Tensin 1b (tns1b) in Danio rerio

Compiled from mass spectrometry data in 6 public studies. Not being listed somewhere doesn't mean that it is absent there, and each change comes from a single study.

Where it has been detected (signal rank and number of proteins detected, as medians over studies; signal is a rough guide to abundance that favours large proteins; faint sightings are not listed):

- ventricle: no. 630 of 5000 (1 study)
- atrium: no. 980 of 5300 (1 study)
- PAC2 cells: no. 2000 of 6400 (1 study)
- larva: no. 2800 of 6000 (1 study)
- larval trunk: no. 3400 of 5700 (1 study)
- embryo: no. 5300 of 7700 (1 study)

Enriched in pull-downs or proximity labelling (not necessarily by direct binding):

- ventricles of adult zebrafish hearts | half-decellularized vs native whole ventricles | quantified only in half decellularized (n=3)